Pseudomonas aeruginosa PmbA protein (pmbA)

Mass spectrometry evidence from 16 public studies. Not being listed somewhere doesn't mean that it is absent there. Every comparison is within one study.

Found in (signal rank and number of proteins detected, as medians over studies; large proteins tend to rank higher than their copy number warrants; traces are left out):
  pellicle biofilm; #190 of 1800 (1 study)
  cultured cells; #620 of 2800 (14 studies, middle half 470 to 820)
  cultured cells (Pseudomonas aeruginosa with Pseudomonas phage WCHPA-P1); #750 of 3400 (1 study)
  cultured cells (Pseudomonas aeruginosa with Pseudomonas phage phiKZ); #730 of 3000 (2 studies, 530 to 930)
  intracellular in epithelial cells (Pseudomonas aeruginosa with Homo sapiens); #1900 of 4200 (1 study)